PEBP1 (Phosphatidylethanolamine-binding protein 1), Macaca fascicularis [P48737]

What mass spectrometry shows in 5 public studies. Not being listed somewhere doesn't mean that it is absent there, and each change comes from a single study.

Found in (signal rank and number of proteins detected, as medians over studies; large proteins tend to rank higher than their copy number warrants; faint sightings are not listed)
  liver | no. 29 of 4300 (1 study)
  spinal cord | no. 40 of 5200 (1 study)
  cerebral cortex | no. 47 of 5300 (1 study)
  cerebrospinal fluid | no. 140 of 640 (1 study)
  sperm | no. 290 of 1500 (1 study)

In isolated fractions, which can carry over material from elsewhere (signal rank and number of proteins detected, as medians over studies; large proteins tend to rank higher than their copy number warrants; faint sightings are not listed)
  cerebral cortex, synaptosomes | no. 51 of 7900 (1 study)